**XP_020957573.1 nidogen-2 isoform X1, Sus scrofa**

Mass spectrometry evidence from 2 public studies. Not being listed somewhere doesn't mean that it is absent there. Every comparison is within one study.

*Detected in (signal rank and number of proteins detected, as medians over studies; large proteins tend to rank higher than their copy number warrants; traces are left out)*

  heart; no. 250 of 1300 (2 studies, 250 to 260)
  skeletal muscle (thigh); no. 420 of 1700 (1 study)
  skeletal muscle (upper arm); no. 480 of 1600 (1 study)
  skeletal muscle; no. 480 of 1400 (1 study)